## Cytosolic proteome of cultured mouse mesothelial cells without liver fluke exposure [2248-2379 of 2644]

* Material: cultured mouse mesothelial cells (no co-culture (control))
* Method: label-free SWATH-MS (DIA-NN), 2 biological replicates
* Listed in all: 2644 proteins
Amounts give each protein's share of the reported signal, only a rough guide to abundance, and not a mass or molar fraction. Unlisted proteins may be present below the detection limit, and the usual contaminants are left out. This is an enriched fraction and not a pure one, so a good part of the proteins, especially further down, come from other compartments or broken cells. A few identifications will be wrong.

Cwc22 [Q8C5N3]: 9.3 ppm; Ogt [Q8CGY8]: 9.3 ppm; Asap1 [Q9QWY8]: 9.2 ppm; Fubp1 [Q91WJ8]: 9.2 ppm; Samm50 [Q8BGH2]: 9.2 ppm; Mtfr1l [Q9CWE0]: 9.2 ppm; Plekho2 [Q8K124]: 9.2 ppm; Nup107 [Q8BH74]: 9.1 ppm; Mmgt1 [Q8K273]: 9.1 ppm; Sdad1 [Q80UZ2]: 9.1 ppm; Esf1 [Q3V1V3]: 9 ppm; Ctu2 [Q3U308]: 9 ppm.
Kntc1 [Q8C3Y4]: 9 ppm; Nomo1 [Q6GQT9]: 9 ppm; Nckap1 [P28660]: 9 ppm; Rcbtb2 [Q99LJ7]: 9 ppm; Neu1 [O35657]: 8.9 ppm; Nxf1 [Q99JX7]: 8.9 ppm; Poglut3 [G5E897]: 8.9 ppm; Fip1l1 [Q9D824]: 8.9 ppm; Fbxw11 [Q5SRY7]: 8.9 ppm; Exosc4 [Q921I9]: 8.9 ppm; Polr1e [Q8K202]: 8.9 ppm; Rcl1 [Q9JJT0]: 8.8 ppm.
Dnaaf5 [B9EJR8]: 8.8 ppm; Thnsl1 [Q8BH55]: 8.8 ppm; Atg5 [Q99J83]: 8.7 ppm; Seh1l [Q8R2U0]: 8.7 ppm; Prim1 [P20664]: 8.6 ppm; Nfu1 [Q9QZ23]: 8.6 ppm; Tns1 [E9Q0S6]: 8.5 ppm; Smad2 [Q62432]: 8.5 ppm; Spart [Q8R1X6]: 8.4 ppm; Timm8b [P62077]: 8.4 ppm; Ctdp1 [Q7TSG2]: 8.4 ppm; Anln [Q8K298]: 8.4 ppm.
Fn3krp [Q8K274]: 8.3 ppm; Taf2 [Q8C176]: 8.3 ppm; Tssc4 [Q9JHE7]: 8.3 ppm; Thg1l [Q9CY52]: 8.3 ppm; Usp19 [Q3UJD6]: 8.3 ppm; Ptpn23 [Q6PB44]: 8.3 ppm; Lrch3 [Q8BVU0]: 8.3 ppm; Dnaaf10 [Q8BGF3]: 8.2 ppm; Kdm2a [P59997]: 8.2 ppm; Xpo4 [Q9ESJ0]: 8.2 ppm; Chmp2a [Q9DB34]: 8.2 ppm; Polr2g [P62488]: 8.1 ppm.
Armc1 [Q9D7A8]: 8.1 ppm; Cmas [Q99KK2]: 8.1 ppm; Rcc1 [Q8VE37]: 8.1 ppm; Dock1 [Q8BUR4]: 8.1 ppm; Rmnd5a [Q80YQ8]: 8 ppm; Gltp [Q9JL62]: 8 ppm; Brix1 [Q9DCA5]: 8 ppm; Man2b2 [O54782]: 8 ppm; Arl6ip1 [Q9JKW0]: 7.9 ppm; Ccnh [Q61458]: 7.9 ppm; Trip12 [G5E870]: 7.9 ppm; Lrba [Q9ESE1]: 7.8 ppm.
Sh3pxd2a [O89032]: 7.8 ppm; Ppil4 [Q9CXG3]: 7.8 ppm; Fbxo4 [Q8CHQ0]: 7.8 ppm; Utp4 [Q8R2N2]: 7.8 ppm; Rai14 [Q9EP71]: 7.7 ppm; Slc25a13 [Q9QXX4]: 7.7 ppm; Stambp [Q9CQ26]: 7.7 ppm; Commd10 [Q8JZY2]: 7.7 ppm; Tpx2 [A2APB8]: 7.7 ppm; Zng1 [Q8VEH6]: 7.6 ppm; Smad3 [Q8BUN5]: 7.6 ppm; Phpt1 [Q9DAK9]: 7.6 ppm.
Stk10 [O55098]: 7.6 ppm; Senp3 [Q9EP97]: 7.6 ppm; Dctn5 [Q9QZB9]: 7.6 ppm; Arhgef18 [Q6P9R4]: 7.6 ppm; Arl6 [O88848]: 7.5 ppm; Washc5 [Q8C2E7]: 7.5 ppm; Grsf1 [Q8C5Q4]: 7.5 ppm; Pros1 [Q08761]: 7.5 ppm; Acot13 [Q9CQR4]: 7.5 ppm; Hectd3 [Q3U487]: 7.5 ppm; Nup62 [Q63850]: 7.5 ppm; Exosc7 [Q9D0M0]: 7.4 ppm.
Denr [Q9CQJ6]: 7.4 ppm; Nfs1 [Q9Z1J3]: 7.4 ppm; Rsf1 [E9PWW9]: 7.3 ppm; Uap1l1 [Q3TW96]: 7.3 ppm; Atg4b [Q8BGE6]: 7.3 ppm; Oplah [Q8K010]: 7.3 ppm; Kcmf1 [Q80UY2]: 7.2 ppm; Ppp1r8 [Q8R3G1]: 7.2 ppm; Aatf [Q9JKX4]: 7.2 ppm; QNG1 [G3X8U3]: 7.2 ppm; Gpkow [Q56A08]: 7.2 ppm; Edc3 [Q8K2D3]: 7.1 ppm.
Kif21a [Q9QXL2]: 7 ppm; Gid8 [Q9D7M1]: 7 ppm; Stk4 [Q9JI11]: 7 ppm; Ift27 [Q9D0P8]: 7 ppm; Szrd1 [Q6NXN1]: 7 ppm; Tfrc [Q62351]: 7 ppm; Hgh1 [Q8C3I8]: 6.9 ppm; Gne [Q91WG8]: 6.9 ppm; Exoc5 [Q3TPX4]: 6.9 ppm; Slc44a1 [Q6X893]: 6.9 ppm; Adprs [Q8CG72]: 6.9 ppm; Ranbp10 [Q6VN19]: 6.9 ppm.
Uchl3 [Q9JKB1]: 6.9 ppm; Acad9 [Q8JZN5]: 6.9 ppm; Ddx56 [Q9D0R4]: 6.8 ppm; Upf2 [A2AT37]: 6.8 ppm; transcript=maker-scaffold10x_303_pilon-snap-gene-0.33-mRNA-1 [maker-scaffold10x_303_pilon-snap-gene-0.]: 6.8 ppm; Bnip2 [O54940]: 6.8 ppm; Racgap1 [Q9WVM1]: 6.8 ppm; Rbm10 [Q99KG3]: 6.8 ppm; Gnas [P63094]: 6.7 ppm; Prkar2b [P31324]: 6.7 ppm; Akap12 [Q9WTQ5]: 6.7 ppm; Nup43 [P59235]: 6.7 ppm.
Epm2aip1 [Q8VEH5]: 6.7 ppm; Polr3f [Q921X6]: 6.7 ppm; Commd7 [Q8BG94]: 6.7 ppm; Bin1 [O08539]: 6.6 ppm; Pdxp [P60487]: 6.6 ppm; Arl6ip4 [Q9JM93]: 6.5 ppm; Ccndbp1 [Q3TVC7]: 6.5 ppm; Ikbkg [O88522]: 6.5 ppm; Nop2 [Q922K7]: 6.5 ppm; Aqr [Q8CFQ3]: 6.5 ppm; Dock11 [A2AF47]: 6.5 ppm; Dus3l [Q91XI1]: 6.5 ppm.